# Glutamine-dependent NAD(+) synthetase (At1g55090) in Arabidopsis thaliana

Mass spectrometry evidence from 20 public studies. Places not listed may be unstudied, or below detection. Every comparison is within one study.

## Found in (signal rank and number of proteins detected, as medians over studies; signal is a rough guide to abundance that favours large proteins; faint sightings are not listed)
- dry seed — rank 970 of 2800 (1 study)
- seed — rank 1800 of 7800 (1 study)
- cell suspension culture — rank 1800 of 4800 (1 study)
- leaf — rank 1500 of 2800 (1 study)
- seedling — rank 2300 of 5500 (6 studies, 1500 to 3900)
- leaf epidermis — rank 2400 of 3700 (1 study)
- leaf epidermis (Arabidopsis thaliana with Fusarium graminearum) — rank 2400 of 3600 (1 study)
- whole plant — rank 2800 of 4800 (4 studies, 1400 to 6000)
- shoot — rank 3400 of 5300 (2 studies, 2500 to 4300)

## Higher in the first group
- Cvi-0 vs Col-0, imbibed seeds, monosomal fraction — seeds of Arabidopsis thaliana accession Cvi-0 vs seeds of Arabidopsis thaliana accession Col-0 — 2× (n=3)
- 24 h white light vs 0 h (etiolated) — whole seedlings of Arabidopsis thaliana Col-0 grown 3 days in the dark — 1.6× (n=3)
- 72 h white light vs 0 h (etiolated) — whole seedlings of Arabidopsis thaliana Col-0 grown 3 days in the dark — 2× (n=3)
- 96 h white light vs 0 h (etiolated) — whole seedlings of Arabidopsis thaliana Col-0 grown 3 days in the dark — 1.7× (n=3)
- var1-1 mutant vs wild type, under cold stress at 12 °C — whole Arabidopsis thaliana plants — 4× (n=3)
- nitrogen starvation vs control with nitrogen, in atg5 knockout — Arabidopsis thaliana plants — 1.5× (n=4)
- carbon starvation vs control with carbon, in atg8 nine-gene mutant — Arabidopsis thaliana plants — 1.5× (n=4)
- nitrogen starvation vs control with nitrogen, in atg8 nine-gene mutant — Arabidopsis thaliana plants — 1.6× (n=4)

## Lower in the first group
- 8 h high light vs normal light — leaves of 5-week-old Arabidopsis thaliana Col-0 plants — 2× (n=4)